## RNF128 (E3 ubiquitin-protein ligase RNF128) in Homo sapiens

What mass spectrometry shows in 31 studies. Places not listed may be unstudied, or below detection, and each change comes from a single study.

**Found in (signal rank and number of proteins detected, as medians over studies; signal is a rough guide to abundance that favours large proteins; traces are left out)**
* LS174T cells; rank 2000 of 6000 (1 study)
* SW620 cells; rank 3000 of 6700 (2 studies, 2600 to 3500)
* colorectal cancer organoids; rank 3700 of 6400 (1 study)
* KM12 cells; rank 3900 of 6700 (1 study)
* proximal tubular epithelial cells; rank 3800 of 6400 (1 study)
* Panc 10.05 cells; rank 3700 of 5500 (1 study)
* patient-derived tumoroids; rank 4100 of 6600 (1 study)
* Huh7 cells (Homo sapiens with Severe acute respiratory syndrome coronavirus 2); rank 4400 of 7600 (1 study)
* Merkel cell carcinoma xenograft tumor (Homo sapiens with Mus musculus); rank 5500 of 11000 (1 study)
* colon organoids; rank 4700 of 7500 (1 study)
* SW480 cells; rank 4600 of 6900 (1 study)
* Huh7 cells; rank 5400 of 9200 (2 studies, 4300 to 6400)
* AsPC-1 cells; rank 4700 of 6700 (1 study)
* HepG2 cells; rank 4700 of 6700 (3 studies, 1700 to 4900)
* 293T cells; rank 5300 of 7600 (1 study)
* HT-29 cells; rank 5500 of 8000 (2 studies, 4600 to 6300)
* SW1463 cells; rank 6000 of 8600 (1 study)

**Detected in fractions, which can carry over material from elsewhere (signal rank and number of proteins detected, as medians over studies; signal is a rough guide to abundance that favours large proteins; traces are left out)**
* amniotic fluid, extracellular vesicles; rank 580 of 4100 (2 studies, 430 to 740)

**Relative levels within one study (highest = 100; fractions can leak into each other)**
* stomach cancer cell lines 100, large intestine cancer cell lines 68, pancreas cancer cell lines 45, urinary tract cancer cells 25, down to pleura cancer cell lines 1

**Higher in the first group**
* gefitinib-resistant HCC827/GR vs parental HCC827, in human HCC827 lung adenocarcinoma cells: quantified only in GR resistant (n=3)
* TGFB1 (10 ng/mL, 48 h) vs untreated, in human HCCLM3 hepatocellular carcinoma cells: 5.8x (n=3)
* ferric ammonium citrate vs vehicle, in human HEK-293 cells: 1.5x (n=3)
* LYSET knockout vs wild type, in lysosomes purified from human HEK293T cells: 4.2x (n=3)
* 10 mM FAC vs untreated, in human Huh7 hepatoma cells: 1.6x (n=4)
* day 9 of differentiation vs day 0 iPSCs, in human Ff-I01 iPSCs differentiated into hepatocyte-like cells in 2D culture: 3x (n=3)
* day 11 of differentiation vs day 0 iPSCs, in human Ff-I01 iPSCs differentiated into hepatocyte-like cells in 2D culture: 6.8x (n=3)
* day 13 of differentiation vs day 0 iPSCs, in human Ff-I01 iPSCs differentiated into hepatocyte-like cells in 2D culture: 30x (n=3)
* day 17 of differentiation vs day 0 iPSCs, in human Ff-I01 iPSCs differentiated into hepatocyte-like cells in 2D culture: 24x (n=2)
* day 21 of differentiation vs day 0 iPSCs, in human Ff-I01 iPSCs differentiated into hepatocyte-like cells in 2D culture: 12x (n=3)
* Pladienolide B (1.5 nM, 48 h) vs untreated, in human SW620 colorectal adenocarcinoma cells: 1.4x (n=3)

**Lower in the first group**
* term vs second trimester gestation, in extracellular vesicles isolated from human amniotic fluid: 4.4x (n=6)
* SARS-CoV-2 infection (24 h) vs mock, in human Calu-3 cells: 1.8x (n=3)
* alpha variant SARS-CoV-2 (3 days) vs not infected, in human Calu-3 lung adenocarcinoma cells: 1.4x (n=3)
* ancestral SARS-CoV-2 (7 days) vs UV-inactivated ancestral virus, in human Calu-3 lung adenocarcinoma cells: 1.5x (n=3)
* ancestral SARS-CoV-2 (7 days) vs not infected, in human Calu-3 lung adenocarcinoma cells: 1.3x (n=3)
* hypoxia (1% O2, 1 week) vs normoxia (21% O2), in human HEK293 wild-type cells: 2.6x (n=3)
* serum starvation (0.01% FBS, 1 day) vs complete medium, in proliferative early-passage human IMR90 lung fibroblasts: 1.9x (n=3)
* squamous cell carcinoma vs adenocarcinoma, in early-stage non-small cell lung cancer tumours: 1.4x (n=32)

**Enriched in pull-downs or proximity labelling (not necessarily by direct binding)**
* wild-type envelope pull-down vs control pull-down, in anti-FLAG pull-downs from human Huh7 cells expressing FLAG-tagged dengue virus envelope protein: quantified only in Huh7 WT E (n=3)
* E273T envelope pull-down vs control pull-down, in anti-FLAG pull-downs from human Huh7 cells expressing FLAG-tagged dengue virus envelope protein: quantified only in Huh7 E273T (n=3)